# Putative UDP-N-acetylglucosamine-peptide N-acetylglucosaminyltransferase SPINDLY (LPU83_0985) in Rhizobium favelukesii [W6RQI4]

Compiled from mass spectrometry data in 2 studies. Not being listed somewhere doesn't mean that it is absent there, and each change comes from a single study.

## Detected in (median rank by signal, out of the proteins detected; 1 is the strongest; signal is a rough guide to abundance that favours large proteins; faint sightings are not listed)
cultured cells	no. 390 of 3300 (1 study)

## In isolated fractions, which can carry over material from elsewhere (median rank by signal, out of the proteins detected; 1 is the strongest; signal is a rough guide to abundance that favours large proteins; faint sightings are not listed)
cultured cells, membranes	no. 110 of 2800 (1 study)
cultured cells, cytosol	no. 170 of 1800 (1 study)
cultured cells, culture medium	no. 170 of 1000 (1 study)